# Escherichia coli rseA, Anti-sigma-E factor RseA

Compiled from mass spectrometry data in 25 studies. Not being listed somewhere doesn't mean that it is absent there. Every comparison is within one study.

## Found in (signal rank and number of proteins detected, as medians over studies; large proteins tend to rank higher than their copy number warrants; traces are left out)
- cultured cells (Escherichia coli with Escherichia virus T7)	no. 1500 of 2700 (1 study)
- cultured cells	no. 1300 of 2200 (18 studies, middle half 1100 to 1500)
- biofilm	no. 1500 of 2400 (1 study)
- cultured cells (Escherichia coli with Escherichia phage hildybeyeler)	no. 1600 of 2400 (1 study)

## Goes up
- 90 min outgrowth vs stationary phase (0 min) [Escherichia coli K-12 cells growing in LB]: 3.1× (n=2)
- tsp deletion vs wild type [Escherichia coli K-12 MG1655 cells in late stationary phase LB culture]: 2.2× (n=3)

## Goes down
- lon E240K suppressor vs rnpA49 parent, both at 40 C [Escherichia coli K-12 MG1655 cultures]: 2× (n=2)
- 5x rnpA49 amplification vs rnpA49 parent, both at 40 C [Escherichia coli K-12 MG1655 cultures]: 2.5× (n=2)
- glucose plus casamino acids vs glucose only, wild type [Escherichia coli BW25113 cells grown in M9 minimal medium]: 1.6× (n=3)
- glucose plus casamino acids vs glucose only, argR deletion [Escherichia coli BW25113 cells grown in M9 minimal medium]: 1.5× (n=3)

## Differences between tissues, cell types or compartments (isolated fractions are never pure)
- Tris/Triton X-100-soluble fraction vs Tris-soluble fraction [Escherichia coli K-12 MG1655 cells grown in LB to early stationary phase]: quantified only in Triton-soluble (n=3)